## GJB2 Gap junction beta-2 protein, Homo sapiens [P29033]

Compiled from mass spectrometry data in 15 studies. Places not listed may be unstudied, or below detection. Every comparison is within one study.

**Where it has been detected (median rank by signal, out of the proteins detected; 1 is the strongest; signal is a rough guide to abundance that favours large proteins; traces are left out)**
  organotypic epidermis — #470 of 6700 (1 study)
  urothelial cells — #610 of 7500 (1 study)
  urothelial cells (Homo sapiens with BK polyomavirus) — #610 of 7500 (1 study)
  head and neck squamous cell carcinoma tumor — #1100 of 9200 (1 study)
  skin organoid epidermis — #1200 of 7100 (1 study)
  epidermis — #560 of 1000 (1 study)
  esophagus — #1200 of 3900 (2 studies, 190 to 2300)
  epidermis of skin equivalent — #1900 of 3700 (1 study)
  renal proximal tubular epithelial cells — #2800 of 7500 (1 study)
  renal proximal tubular epithelial cells (Homo sapiens with BK polyomavirus) — #3100 of 7500 (1 study)
  N/TERT-1 keratinocytes — #3100 of 6900 (1 study)
  bronchial epithelial cells — #2900 of 5500 (1 study)
  patient-derived tumoroids — #4300 of 6600 (1 study)

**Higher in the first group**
  primary normal human bronchial epithelial cells (NHBE) grown in culture; DZNep vs vehicle, SARS-CoV infected: 2.6-fold (n=6)
  human induced pluripotent stem cells differentiated into keratinocytes in culture; passage 0 vs day 17 of differentiation: quantified only in Passage 0 (n=5)
  human PANC-1 pancreatic cancer cells; RMC-7977 (168 h) vs DMSO: 3.3-fold (n=3)
  human PaTu-8902 pancreatic cancer cells; 500 nM brequinar (7 days) vs DMSO: 1.8-fold (n=3)
  human PaTu-8902 pancreatic cancer cells; 5 uM brequinar (7 days) vs DMSO: 1.5-fold (n=3)

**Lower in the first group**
  primary normal human bronchial epithelial cells (NHBE) grown in culture; SARS-CoV infection vs mock, both vehicle-treated: 3.8-fold (n=6)
  primary normal human bronchial epithelial cells (NHBE) grown in culture; SARS-CoV-2 infection vs mock, both vehicle-treated: 3-fold (n=6)

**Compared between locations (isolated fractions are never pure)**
  extracellular vesicles isolated by density gradient from postmortem brain tissue of individuals with Alzheimer's disease; density fraction 4 (endo-lysosomal-enriched EVs) vs fraction 1 (plasma membrane-enriched EVs): 2.2-fold higher (n=8)